## MRPL30 (39S ribosomal protein L30, mitochondrial), Bos taurus

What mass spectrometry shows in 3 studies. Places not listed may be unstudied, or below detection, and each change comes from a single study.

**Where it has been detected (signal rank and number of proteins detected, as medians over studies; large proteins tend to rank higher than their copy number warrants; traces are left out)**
- myoblasts — rank 1100 of 4800 (1 study)
- MDBK cells (Bos taurus with Caprine alphaherpesvirus 1) — rank 2000 of 3100 (1 study)
- MDBK cells — rank 2000 of 3100 (1 study)

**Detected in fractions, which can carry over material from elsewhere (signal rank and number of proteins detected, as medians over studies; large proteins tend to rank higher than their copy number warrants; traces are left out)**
- heart, mitochondria — rank 440 of 3500 (1 study)